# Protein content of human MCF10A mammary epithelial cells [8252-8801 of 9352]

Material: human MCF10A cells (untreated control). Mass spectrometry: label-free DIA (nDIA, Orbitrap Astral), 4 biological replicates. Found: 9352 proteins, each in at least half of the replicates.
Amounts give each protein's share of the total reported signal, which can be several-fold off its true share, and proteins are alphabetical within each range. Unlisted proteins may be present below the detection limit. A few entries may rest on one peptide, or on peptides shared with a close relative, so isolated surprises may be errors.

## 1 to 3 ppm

- A4GALT
- ABCG1
- ABHD17A
- ABHD18
- ABITRAM
- ABRAXAS1
- ACVR1B
- ADAM8
- ADCK1
- ADGRA3
- ADGRL1
- ADIPOR1
- AEBP2
- AGO4
- ALAS1
- AMOTL2
- ANAPC13
- ANKH
- ANKRD49
- ANO8
- AOAH
- AREL1
- ARHGAP11A
- ARHGAP22
- ARHGEF35
- ARHGEF4
- ARID4A
- ARL4A
- ARL4D
- ARL5A
- ARSK
- ARV1
- ASB7
- ASNSD1
- ATP6V0A4
- ATP7B
- ATXN1
- ATXN7
- AXIN1
- B3GNT2
- B3GNT5
- BCAS4
- BCDIN3D
- BCL6
- BCL9
- BCLAF3
- BCORL1
- BHLHE40
- BICDL1
- BLM
- BMP1
- BORCS8
- BRCA1
- BRMS1
- BTBD10
- BTBD7
- BTN3A3
- C15orf39
- C18orf32
- C4orf33
- CCDC126
- CCDC80
- CCL20
- CCNL2
- CCPG1
- CD74
- CDCA3
- CDH10
- CDK14
- CDKN2C
- CDR2
- CENPI
- CENPP
- CEP104
- CEP20
- CEP57
- CEP83
- CETN3
- CFAP97
- CFH
- CFLAR
- CHD6
- CHFR
- CHST3
- CLCA4
- CLCN4
- CLIP4
- CLUAP1
- CNTROB
- CPA2
- CPM
- CRAMP1
- CRCT1
- CRIM1
- CRY1
- CRY2
- CSGALNACT2
- CUEDC1
- DAPK2
- DCAF15
- DCBLD1
- DDIT4
- DDX12P
- DDX60L
- DENND5B
- DNAH10
- DPY19L3
- DROSHA
- DTL
- DUS4L
- DUSP1
- DYNC2I2
- DYNC2LI1
- DYNLT2B
- E2F6
- EDEM1
- EDEM2
- ELFN2
- ELL2
- ELOVL7
- EMC9
- ENPP4
- ENTPD4
- ENTPD5
- ERICH5
- ERMARD
- ESCO1
- ESPL1
- EVC2
- F10
- FADS2
- FAM118A
- FAM135A
- FAM171A1
- FAM174A
- FAM200C
- FAM234B
- FAM3A
- FAM89B
- FAN1
- FBXL16
- FBXL2
- FBXL4
- FBXO46
- FBXO9
- FBXW5
- FEM1A
- FGD6
- FGF2
- FGFRL1
- FIRRM
- FLI1
- FMNL1
- FNIP1
- FOXA1
- FOXC2
- FOXJ2
- FUT11
- FZD3
- GABPB2
- GALNT11
- GALNT14
- GARRE1
- GAS2L3
- GGNBP2
- GINM1
- GLMP
- GMCL1
- GMFG
- GNB5
- GPBP1
- GPC4
- GPR157
- GRB14
- GRHL1
- GRHL3
- GRK5
- GSTT2B
- GTF3A
- GTF3C6
- GZF1
- H2BK1
- HECA
- HELB
- HEMK1
- HID1
- HILPDA
- HIVEP1
- HLA-F
- HMGN3
- HOMEZ
- HPSE
- HS6ST1
- HSD11B1
- HYAL2
- HYCC2
- HYKK
- IDS
- IER5
- IFT140
- IFT80
- IGF1
- IKBKE
- IL20RB
- IMMP2L
- ING1
- IPP
- IQCB1
- IRF9
- IRX3
- IRX5
- KANSL2
- KANSL3
- KATNBL1
- KAZN
- KBTBD6
- KBTBD7
- KCNJ15
- KDM4C
- KIAA0513
- KIAA0753
- KIAA1328
- KIF18A
- KIZ
- KLHDC2
- KLHL12
- KLHL20
- KLHL29
- KNL1
- KPTN
- KRT3
- LARP6
- LGR4
- LIAS
- LIPH
- LIPK
- LRIG3
- LRP5
- LRP8
- LSM11
- LTB4R
- LTO1
- LYSMD3
- MACIR
- MAF1
- MAFB
- MAML1
- MAP1A
- MAP9
- MARVELD3
- MAST3
- MEF2A
- METAP1D
- METTL4
- MFHAS1
- MFSD12
- MFSD2A
- MIB2
- MICB
- MIER2
- MIGA1
- MINDY2
- MLLT10
- MLX
- MMP7
- MR1
- MRNIP
- MTURN
- MTUS1
- N4BP2
- N4BP3
- NABP1
- NACA4P
- NAGPA
- NAT9
- NATD1
- NCKAP5L
- NCOA1
- NDEL1
- NFATC1
- NFKBIL1
- NGRN
- NIPA2
- NKAPD1
- NOTCH2NLB/NOTCH2NLC/NOTCH2NLA
- NSMCE2
- NXT2
- OBI1
- ORMDL3
- OSCP1
- OTUD5
- P4HTM
- PAGR1
- PAQR4
- PAQR5
- PASK
- PCDHGA11
- PCGF6
- PCMTD2
- PDP2
- PDZD2
- PEG10
- PET117
- PEX7
- PGAP2
- PHLDB3
- PI3
- PIGA
- PIGV
- PIK3IP1
- PIM1
- PITPNM3
- PJA1
- PJA2
- PKNOX1
- PLCD4
- PLCL1
- PLEKHG1
- PLEKHG5
- PLEKHJ1
- PMS2CL
- POGLUT3
- POLE2
- POLH
- PON3
- PORCN
- POTEF
- PPM1L
- PROSER1
- PRR14L
- PRR5
- PTAFR
- PTGS2
- PUS10
- PXDC1
- PYROXD2
- PYURF
- R3HDM4
- RAB30
- RAB36
- RAB40B
- RAD51AP1
- RANGRF
- RAPGEF3
- RAPGEFL1
- RBM41
- RBMS3
- RC3H2
- RCBTB1
- RFX7
- RILP
- RND3
- RNF113B
- RNF141
- RNF167
- RNLS
- RP9
- RPGR
- RPP21
- RTL8B
- RTN2
- RUNDC1
- RYBP
- S100PBP
- SCAI
- SCAPER
- SCN1B
- SCNM1
- SDCCAG8
- SDHAF1
- SEMA4D
- SENP2
- SENP7
- SERPING1
- SETD1B
- SETD5
- SGK3
- SGO1
- SH2D2A
- SH3BP5
- SH3TC2
- SHQ1
- SIX4
- SKP2
- SLC12A5
- SLC16A13
- SLC25A30
- SLC29A3
- SLC35A1
- SLC35B1
- SLC35D2
- SLC35F5
- SLC36A4
- SLC41A1
- SLC4A8
- SLC9A9
- SLFN13
- SMIM1
- SMIM10L1
- SMIM13
- SMIM8
- SMUG1
- SMURF2
- SMYD4
- SNRNP35
- SNX16
- SNX19
- SOCS6
- SOX13
- SOX7
- SP2
- SPA17
- SPATA2
- SPDL1
- SPEG
- SPIN4
- SRD5A3
- SRRD
- SSBP2
- SSX2IP
- ST6GALNAC4
- STARD5
- STK16
- STOML1
- STRADB
- STYX
- SUCO
- SUGCT
- SUSD6
- SUV39H2
- SYN2
- SYN3
- TADA2A
- TAF1C
- TBC1D12
- TBC1D25
- TBC1D30
- TBC1D31
- TCEAL1
- TCF3
- TCP11L2
- TEAD4
- TEC
- TEN1
- TENT4A
- TEPSIN
- TESPA1
- TGIF1
- THSD1
- TIMP2
- TINF2
- TLN2
- TMCC1
- TMCO3
- TMEM101
- TMEM120B
- TMEM127
- TMEM129
- TMEM131L
- TMEM134
- TMEM184B
- TMEM208
- TMEM219
- TMEM231
- TMEM242
- TMEM267
- TMEM39A
- TMEM39B
- TMEM94
- TMOD1
- TMPRSS4
- TMTC2
- TNFRSF6B
- TNKS
- TNS2
- TOPORS
- TOR2A
- TPK1
- TRAM2
- TRAPPC14
- TRIM34
- TRIM37
- TRMT12
- TRMT2B
- TROAP
- TSPAN1
- TTC3
- TTC41P
- TTYH3
- TVP23C
- TXNDC11
- UBE2E3
- UBN1
- UBXN2A
- UBXN2B
- UMAD1
- UNC119
- UPF3A
- USP21
- USP31
- USP42
- USP54
- UST
- UVSSA
- VAMP5
- VAV3
- VSIG10
- VSIR
- VSTM2L
- WDR83OS
- WDSUB1
- WHR1
- WIPI1
- WRAP73
- YIPF2
- YJU2B
- ZBED1
- ZBED5
- ZBTB17
- ZBTB2
- ZBTB24
- ZC3H3
- ZDHHC21
- ZFAND5
- ZFHX3
- ZFP90
- ZKSCAN4
- ZMAT3
- ZNF121
- ZNF195
- ZNF277
- ZNF330
- ZNF362
- ZNF395
- ZNF407
- ZNF460
- ZNF561
- ZNF595
- ZNF611
- ZNF654
- ZNF7
- ZNF721
- ZNF770
- ZNF771
- ZNF827
- ZNG1B
- ZNRF1
- ZSCAN21
- ZSCAN29
- ZZZ3